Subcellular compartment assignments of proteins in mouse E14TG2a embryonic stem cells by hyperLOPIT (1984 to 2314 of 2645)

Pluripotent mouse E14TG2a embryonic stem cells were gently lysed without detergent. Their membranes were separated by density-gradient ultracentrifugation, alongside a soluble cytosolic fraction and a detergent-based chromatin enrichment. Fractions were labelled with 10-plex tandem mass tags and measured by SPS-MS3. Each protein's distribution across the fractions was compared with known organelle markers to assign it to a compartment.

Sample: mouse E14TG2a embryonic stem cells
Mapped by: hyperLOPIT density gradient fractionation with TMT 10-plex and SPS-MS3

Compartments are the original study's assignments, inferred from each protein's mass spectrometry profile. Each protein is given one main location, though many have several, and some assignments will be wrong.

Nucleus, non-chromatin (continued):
Lsm6
Luc7l3
Lyar
Magoh
Mak16
Mcm3ap
Med1
Med10
Med15
Med17
Med8
Mphosph10
Mphosph6
Mrto4
Mtrex
Mybbp1a
Myef2
Nat10
Ncbp1
Ncbp2
Ncbp3
Ncoa5
Ngdn
Nhp2
Nifk
Nip7
Nkrf
Noc2l
Noc3l
Noc4l
Nol10
Nol11
Nol6
Nol7
Nol8
Nol9
Nom1
Nono
Nop14
Nop16
Nop2
Nop56
Nop58
Nsa2
Nudt16l1
Nudt21
Nup54
Nup93
Nvl
Nxf1
Nxt1
Ogt
Pabpn1
Pcid2
Pdcd11
Pelp1
Pes1
Phf5a
Pinx1
Plrg1
Pnn
Pno1
Poldip3
Polr1f
Polr2i
Polr2j
Ppan
Ppie
Ppil2
Ppp1r10
Ppp1r8
Ppwd1
Pqbp1
Prkrip1
Proser1
Prp4k
Prpf19
Prpf3
Prpf31
Prpf38a
Prpf4
Prpf40a
Prpf6
Prpf8
Pspc1
Ptbp1
Ptbp2
Puf60
Pum3
Pwp2
Q3TQI7 Splicing factor C9orf78 homolog
Q5XFZ0 UPF0711 protein C18orf21 homolog
Q922M7 Ashwin
Qki
Raver1
Rbbp6
Rbfox2
Rbm10
Rbm14
Rbm15b
Rbm17
Rbm19
Rbm22
Rbm26
Rbm27
Rbm28
Rbm3
Rbm33
Rbm34
Rbm39
Rbm42
Rbm7
Rbm8a
Rbmx
Rbmx2
Rbmxl1
Rbpms
Rbpms2
Rcl1
Resf1
Rexo4
Rnps1
Rpf2
Rpl7l1
Rpp25
Rprd1b
Rprd2
Rps19bp1
Rrp1
Rrp12
Rrp15
Rrp1b
Rrp7a
Rrp8
Rrp9
Rrs1
Rsl24d1
Safb2
Sap18
Sarnp
Sart1
Scaf1
Scaf8
Senp3
Sf1
Sf3a1
Sf3a2
Sf3a3
Sf3b1
Sf3b3
Sf3b4
Sf3b5
Sf3b6
Sfpq
Sltm
Slu7
Slx9
Smc6
Smndc1
Smu1
Snrnp40
Snrnp70
Snrpa
Snrpa1
Snrpb2
Snrpc
Snrpd1
Snrpd2
Snrpd3
Snrpe
Snrpf
Snrpg
Snu13
Snw1
Son
Spin1
Spon2  UniProt's location: secreted and extracellular space
Spout1
Srek1
Srfbp1  UniProt's location: cytoplasm and perinuclear region
Srrm1
Srsf1
Srsf10
Srsf3
Srsf7
Srsf9
Strbp  UniProt's location: cytoplasm and cytoskeleton
Sugp1
Surf6
Syf2
Sympk
Tardbp
Tbl3
Tent2
Tex10
Thoc1
Thoc5
Thoc6
Thrap3
Tial1
Tox4
Tra2a
Tra2b
Trim24
Trir
U2af1
U2af2
U2surp
Urb1
Usp39
Utp11
Utp14a
Utp15
Utp18
Utp20
Utp23
Utp25
Utp3
Utp4
Utp6
Wbp11
Wdr12
Wdr18
Wdr3
Wdr33
Wdr43
Wdr46
Wdr74
Wdr82
Wdr89
Wtap
Xab2
Xrn2
Ylpm1
Zc3h14
Zc3h18
Zc3h4
Zc3h8
Zcchc9
Zfp120
Zfp2
Zfp37
Zfr
Zmat2
Znf106
Znf281
Znf532
Zscan26

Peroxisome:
Abcd3
Acaa1a
Acad11
Acbd5
Acot8
Acox3
Agps
Amacr
Cat
Decr2
Far1
Gnpat
Hacl1
Hsd17b4
Lonp2
Pecr
Pex1
Pex11b
Pex13
Pex14
Pex16
Pex3
Pipox
Scp2
Slc25a17

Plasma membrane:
Abca1
Abcb1b
Abcc1
Abcg2
Abi1  UniProt's location: cytoplasm and nucleus
Adam10
Adam17
Adcy3
Adcy9
Adgrl1
Adgrl2
Adipor1
Afdn
Alpl
Ano6
Anpep
Arf6
Arhgap12
Arhgap39  UniProt's location: nucleus
Arl13b  UniProt's location: cell projection and cilium membrane
Arl15
Arvcf
Asap2
Atp13a3  UniProt's location: recycling endosome membrane and early endosome membrane
Atp1a1
Atp1a3
Atp1b1
Atp1b2
Atp1b3
Atp2b2
Atp8b2
Baiap2  UniProt's location: cytoplasm and membrane
Baiap2l1  UniProt's location: cytoplasm and cytoskeleton
Basp1
Bcam
Bcr  UniProt's location: postsynaptic density and cell projection
Bmpr1a
Brk1  UniProt's location: cytoplasm and cytoskeleton
Bsg
Cadm1
Camkv
Capn5
Carmil1
Cask
Ccm2  UniProt's location: cytoplasm
Ccny
Cd109
Cd151
Cd276
Cd38
Cd40
Cd47
Cd55
Cd59a
Cd81
Cdh1
Cdk16
Ceacam1